## Cobl, Protein cordon-bleu, Mus musculus [Q5NBX1]

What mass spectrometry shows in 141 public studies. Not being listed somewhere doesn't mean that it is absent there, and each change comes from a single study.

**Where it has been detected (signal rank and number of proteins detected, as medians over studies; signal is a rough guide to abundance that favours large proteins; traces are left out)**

mast cells: rank 880 of 6600 (1 study)
muscle-tendon junction: rank 990 of 3400 (1 study)
muscle: rank 1000 of 3500 (1 study)
colon epithelial cells: rank 1700 of 7300 (2 studies, 1100 to 2300)
podocytes: rank 1700 of 7400 (1 study)
intestinal crypts: rank 1300 of 4100 (1 study)
ileum: rank 1600 of 6100 (1 study)
skeletal muscle: rank 1300 of 3700 (12 studies, middle half 1200 to 1700)
C2C12 myotubes: rank 1300 of 3600 (3 studies, 1100 to 1400)
mIMCD3 cells: rank 1600 of 5400 (1 study)
quadriceps muscle: rank 1200 of 3100 (3 studies, 1100 to 1400)
embryonic stem cells: rank 1600 of 5000 (23 studies, middle half 1200 to 2100)
soleus muscle: rank 1600 of 4900 (4 studies, 970 to 1800)
intestine: rank 2100 of 7600 (3 studies, 290 to 4500)
small intestine epithelium: rank 1600 of 4200 (2 studies, 670 to 2500)
gastrocnemius muscle: rank 1400 of 3400 (5 studies, 1200 to 2100)
CGR8 cells: rank 2000 of 6000 (1 study)
tibialis anterior muscle: rank 1300 of 2500 (2 studies, 1000 to 1600)
diaphragm: rank 2200 of 6100 (1 study)
nucleus pulposus: rank 1800 of 4300 (1 study)
triceps brachii muscle: rank 1300 of 2000 (1 study)
pluripotent stem cells: rank 2500 of 7000 (1 study)
colon epithelium (Mus musculus with Citrobacter rodentium): rank 2400 of 6300 (1 study)
gastruloids: rank 2300 of 5000 (1 study)
oocytes: rank 2100 of 3700 (1 study)
cerebral cortex: rank 2900 of 6800 (5 studies, 2000 to 5000)
tendon: rank 2200 of 3600 (1 study)
kidney medullary cells: rank 2400 of 4200 (1 study)
liver: rank 3000 of 6500 (16 studies, middle half 2500 to 4300)
heart left ventricle: rank 2400 of 4200 (1 study)
jejunum: rank 2800 of 5400 (3 studies, 1300 to 3300)
prefrontal cortex: rank 3000 of 6300 (2 studies, 2900 to 3000)
kidney: rank 3700 of 9400 (2 studies, 2300 to 5100)
small intestine: rank 3100 of 6000 (2 studies, 2000 to 4200)
brain: rank 3700 of 8500 (4 studies, 3200 to 4500)
lung: rank 3300 of 6600 (11 studies, middle half 2600 to 4300)
striatum: rank 3700 of 8300 (2 studies, 2100 to 5400)
intestinal epithelial cells: rank 3600 of 7300 (1 study)
stomach: rank 3700 of 7700 (3 studies, 1400 to 4800)
muscle stem cells: rank 3500 of 6900 (1 study)
glomerulus: rank 3800 of 7200 (2 studies, 3600 to 4000)
heart: rank 3500 of 5800 (2 studies, 2100 to 4900)
kidney tubules: rank 3500 of 5600 (1 study)
hepatoma cells: rank 4400 of 8600 (1 study)
primary myoblasts: rank 3900 of 6000 (1 study)
NIH-3T3 cells: rank 4300 of 6800 (1 study)
cortical neurons: rank 4900 of 8600 (1 study)
distal colon: rank 4100 of 6000 (1 study)
hepatocytes: rank 4400 of 6600 (3 studies, 2500 to 5000)
large intestine: rank 4600 of 7300 (1 study)
spinal cord: rank 4500 of 6900 (1 study)
thalamus: rank 5100 of 8800 (1 study)
retina: rank 4800 of 7500 (2 studies, 4500 to 5100)
thoracic aorta: rank 5100 of 7900 (1 study)
colon: rank 5400 of 8800 (1 study)

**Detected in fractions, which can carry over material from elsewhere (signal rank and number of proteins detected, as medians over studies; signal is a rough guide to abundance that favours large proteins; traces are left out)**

embryonic stem cells, nuclear extract: rank 540 of 3800 (1 study)
small intestinal epithelial cells, cytosol: rank 820 of 4900 (1 study)
embryonic stem cells, mitotic chromosomes: rank 820 of 3100 (1 study)
intestinal organoids, mitochondria: rank 790 of 2700 (1 study)
small intestinal epithelial cells, membranes: rank 1500 of 6400 (1 study)
pluripotent stem cells, chromatin: rank 1500 of 5600 (1 study)
cerebral cortex, synaptoneurosomes: rank 2200 of 8600 (1 study)

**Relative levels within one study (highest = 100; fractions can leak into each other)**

small intestine 100, skeletal muscle 90, stomach 45, kidney 30, down to brain 22

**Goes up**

cecum of adult female C57BL/6J mice; germ-free vs conventional microbiota: 5.5-fold (n=7)
EpCAM+ colonic epithelial cells sorted from distal colon of C57BL/6 mice; C. rodentium-attached vs non-attached cells, wild-type infection at 6 dpi: 1.6-fold (n=3)
EpCAM+ colonic epithelial cells sorted from distal colon of C57BL/6 mice; C. rodentium-attached vs non-attached cells, CRM12 infection at 6 dpi: 1.4-fold (n=3)
mini-gut organoids grown from mouse Lgr5+ intestinal stem cells in Matrigel; differentiated enterocyte-like state (Wnt inhibition with IWP-2) vs crypt-like state (Wnt stimulation with CHIR99021): 28-fold (n=3)
mini-gut organoids grown in Matrigel from mouse Lgr5+ intestinal stem cells; differentiated (Wnt inhibition, IWP-2) vs crypt-like (Wnt stimulation, CHIR99021): 28-fold (n=3)
livers of adult female mice after 24 h fasting; hepatocyte Tsc1 knockout with RagA GTP vs wild type: 1.7-fold (n=4)
liver of mice; advanced NASH (fibrotic) vs normal: 2.1-fold (n=8)
liver of adult male CD2F1 mice; C26 tumour-bearing cachexia vs PBS control, both vehicle-treated: 1.8-fold (n=4)
small intestinal crypts of young mice; dietary restriction vs ad libitum feeding: 2-fold (n=4)

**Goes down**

C2C12 mouse myotubes; sorafenib vs DMSO: 2.7-fold (n=3)
EpCAM+ colonic epithelial cells sorted from distal colon of C57BL/6 mice; wild-type C. rodentium-attached cells (6 dpi) vs uninfected: 1.7-fold (n=3)
EpCAM+ colonic epithelial cells sorted from distal colon of C57BL/6 mice; CRM12 C. rodentium-attached cells (6 dpi) vs uninfected: 1.6-fold (n=3)
cultured mouse cells with wild-type ZNG1; Beng50 vs untreated, wild-type cells: 2-fold (n=4)
distal colon of mice; treated vs untreated: 1.7-fold (n=8)
mouse embryonic fibroblasts and early iPSC colonies during reprogramming with Yamanaka factors; CYLD-deficient vs wild-type, day 3 of reprogramming: 2.8-fold (n=3)
mouse embryonic fibroblasts and early iPSC colonies during reprogramming with Yamanaka factors; CYLD-deficient vs wild-type, day 4 of reprogramming: 4.1-fold (n=3)
mouse embryonic stem cells (E14TG2a) differentiated towards epiblast-like cells; 48 h of epiblast-like cell induction vs untreated: 11-fold (n=4)
mouse embryonic stem cells (E14TG2a) differentiated towards epiblast-like cells; 72 h of epiblast-like cell induction vs untreated: 25-fold (n=4)
mouse E14Tg2a embryonic stem cells; epiblast-like stem cells (72 h) vs 2iL ground state: 9.6-fold (n=3)
mouse E14Tg2a embryonic stem cells; 2iL to serum/LIF for 3 days vs 2iL: 5.7-fold (n=3)
mouse E14Tg2a embryonic stem cells; 2iL to serum/LIF for 7 days vs 2iL: 6.6-fold (n=3)
mouse E14Tg2a embryonic stem cells; CHIR99021 only (PD0325901 withdrawn) for 3 days vs 2iL: 1.7-fold (n=3)
mouse E14Tg2a embryonic stem cells; PD0325901 only (CHIR99021 withdrawn) for 3 days vs 2iL: 2.3-fold (n=3)
female 1.8 XX mouse embryonic stem cells; XO vs XX wild type: 1.9-fold (n=6)
mouse embryonic stem cell lines cultured in 2i medium without feeders; NOD vs B6 strain background: 1.6-fold (n=9)
mouse embryonic stem cell-derived gastruloids; 48 h vs 0 h: 1.7-fold (n=3)
mouse embryonic stem cell-derived gastruloids; 72 h vs 0 h: 9.4-fold (n=3)
mouse embryonic stem cell-derived gastruloids; 120 h vs 0 h: 19-fold (n=3)
mouse embryonic stem cell-derived gastruloids; 96 h vs 0 h: 1.9-fold (n=3)
intestinal epithelial cells isolated from the colon of mice; wild-type Citrobacter rodentium infection vs uninfected: 1.5-fold (n=2)
cultured mouse keratinocytes co-cultured with dermal fibroblasts; Foxn1 overexpression vs GFP control, both in normoxia: 1.9-fold
lung of adult C57BL/6J mice; bleomycin (21 days) vs PBS, in wild type: 1.3-fold (n=3)
mouse embryonic fibroblast (MEF) cells; osmotic stress (sucrose 450 mosm/L, 24 h) vs control medium, both Bpgm knockdown: 2.2-fold (n=5)
primary hepatocytes isolated from liver of adult male C57BL/6NTac mice and 2D-cultured vs liver of adult male C57BL/6NTac mice; 24 h 2D culture of primary hepatocytes vs whole liver: 2.2-fold (n=8)
proximal colon of mice; treated vs untreated: 2.7-fold (n=8)

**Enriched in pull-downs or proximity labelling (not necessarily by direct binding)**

ChIP pull-downs of crosslinked chromatin from mouse R1E embryonic stem cells; TRF2 ChIP vs IgG ChIP: 180-fold (n=4)
streptavidin pull-downs from biotin-labelled mouse IMCD3 cells; cilia-targeted BioID2 vs BioID2 alone, both wild type: 2.2-fold (n=6, technical repeats)
streptavidin pull-downs from sternocleidomastoid muscle of biotin-injected mice; neurofascin-155-TurboID proximity labelling vs no-TurboID control: quantified only in Nfasc-TurboID (n=2)

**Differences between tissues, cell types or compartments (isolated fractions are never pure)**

FACS-sorted cells from mouse embryonic stem cell-derived gastruloids; BFP-positive vs reporter-negative cells: quantified only in BFP-positive (n=3)
Mus musculus nuclear extract; lung vs liver, ZT10: 2.8-fold higher (n=3)
Mus musculus; epithelial cell-enriched fraction vs whole jejunum tissue: 2-fold higher (n=9)
soleus muscle of mice, dissected into parts; tendon vs central muscle: 2.9-fold lower (n=4)
soleus muscle of mice, dissected into parts; tendon vs muscle-tendon junction: 3.3-fold lower (n=4)

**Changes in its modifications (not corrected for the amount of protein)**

S1121 phosphorylation (UID19080): mouse IB10 embryonic stem cells; 0.1 Gy X-rays vs unirradiated, 0.5 h after irradiation: 2.1-fold lower (n=6)
S1128 phosphorylation (Q5NBX1): cortex of 4-6 week-old mice; TrkC D240A;D242A knock-in vs wild type: 1.3-fold higher (n=4)
S1128 phosphorylation (Q5NBX1): mouse embryonic stem cells (E14TG2a) differentiated towards epiblast-like cells; 72 h of epiblast-like cell induction vs untreated: 12-fold lower (n=4)
S1128 phosphorylation (Q5NBX1): quiescent primary lung fibroblasts from mice, grown to confluence in culture; 450 mOsm/l medium vs 350 mOsm/l control, both at 37 °C: 1.7-fold lower (n=2)
S1218 phosphorylation (Q5NBX1): Erk1-knockout, Erk2-null mouse embryonic stem cells expressing analogue-sensitive Erk2 Q103A and inducible cRAF-ErT2; 4OHT induction of cRAF-ErT2 (2 h) vs non-induced, both with DMSO: 2.1-fold higher (n=3)
S235 phosphorylation (Q5NBX1): mouse embryonic stem cells (E14TG2a) differentiated towards epiblast-like cells; 72 h of epiblast-like cell induction vs untreated: 28-fold lower (n=4)
S235 phosphorylation (Q5NBX1): Erk1-knockout, Erk2-null mouse embryonic stem cells expressing analogue-sensitive Erk2 Q103A and inducible cRAF-ErT2; 4OHT induction of cRAF-ErT2 (2 h) vs non-induced, both with DMSO: 1.7-fold higher (n=3)
S235 phosphorylation (Q5NBX1): Erk1-knockout, Erk2-null mouse embryonic stem cells expressing analogue-sensitive Erk2 Q103A and inducible cRAF-ErT2; 1-NM-PP1 vs DMSO pretreatment, both with 4OHT induction: 1.8-fold lower (n=3)
S265 phosphorylation (UID19058): mouse IB10 embryonic stem cells; 0.1 Gy X-rays vs unirradiated, 4 h after irradiation: 1.6-fold lower (n=6)
S272 phosphorylation (Q5NBX1): quiescent primary lung fibroblasts from mice, grown to confluence in culture; 32 °C vs 37 °C, both in 350 mOsm/l medium: 1.4-fold higher (n=2)
S309 phosphorylation (Q5NBX1): Erk1-knockout, Erk2-null mouse embryonic stem cells expressing analogue-sensitive Erk2 Q103A and inducible cRAF-ErT2; 4OHT induction of cRAF-ErT2 (2 h) vs non-induced, both with DMSO: 2.2-fold lower (n=3)
S309 phosphorylation (Q5NBX1): Erk1-knockout, Erk2-null mouse embryonic stem cells expressing analogue-sensitive Erk2 Q103A and inducible cRAF-ErT2; 1-NM-PP1 vs DMSO pretreatment, both with 4OHT induction: 1.9-fold higher (n=3)
S332 phosphorylation (Q5NBX1): mouse embryonic stem cells (E14TG2a) differentiated towards epiblast-like cells; 72 h of epiblast-like cell induction vs untreated: quantified only in 0 min (n=4)
S332 phosphorylation (Q5NBX1): Erk1-knockout, Erk2-null mouse embryonic stem cells expressing analogue-sensitive Erk2 Q103A and inducible cRAF-ErT2; 4OHT induction of cRAF-ErT2 (2 h) vs non-induced, both with DMSO: 1.5-fold higher (n=3)
S332 phosphorylation (Q5NBX1): Erk1-knockout, Erk2-null mouse embryonic stem cells expressing analogue-sensitive Erk2 Q103A and inducible cRAF-ErT2; 1-NM-PP1 vs DMSO pretreatment, both with 4OHT induction: 1.5-fold lower (n=3)
S515 phosphorylation (Q5NBX1): mouse embryonic stem cells (E14TG2a) differentiated towards epiblast-like cells; 72 h of epiblast-like cell induction vs untreated: quantified only in 0 min (n=4)
S538 phosphorylation (Q5NBX1): Erk1-knockout, Erk2-null mouse embryonic stem cells expressing analogue-sensitive Erk2 Q103A and inducible cRAF-ErT2; 4OHT induction of cRAF-ErT2 (2 h) vs non-induced, both with DMSO: 2.4-fold higher (n=3)
S538 phosphorylation (Q5NBX1): Erk1-knockout, Erk2-null mouse embryonic stem cells expressing analogue-sensitive Erk2 Q103A and inducible cRAF-ErT2; 1-NM-PP1 vs DMSO pretreatment, both with 4OHT induction: 2.2-fold lower (n=3)
S648 phosphorylation (UID19073): mouse IB10 embryonic stem cells; 0.1 Gy X-rays vs unirradiated, 0.5 h after irradiation: 1.8-fold lower (n=6)
S676 phosphorylation (Q5NBX1): quiescent primary lung fibroblasts from mice, grown to confluence in culture; 450 mOsm/l medium vs 350 mOsm/l control, both at 37 °C: 1.6-fold lower (n=2)
S819 phosphorylation (UID19078): mouse IB10 embryonic stem cells; 0.1 Gy X-rays vs unirradiated, 0.5 h after irradiation: 1.9-fold lower (n=6)
T522 phosphorylation (Q5NBX1): mouse embryonic stem cells (E14TG2a) differentiated towards epiblast-like cells; 30 min of epiblast-like cell induction vs untreated: 2.5-fold higher (n=4)
T522 phosphorylation (Q5NBX1): mouse embryonic stem cells (E14TG2a) differentiated towards epiblast-like cells; 72 h of epiblast-like cell induction vs untreated: quantified only in 0 min (n=4)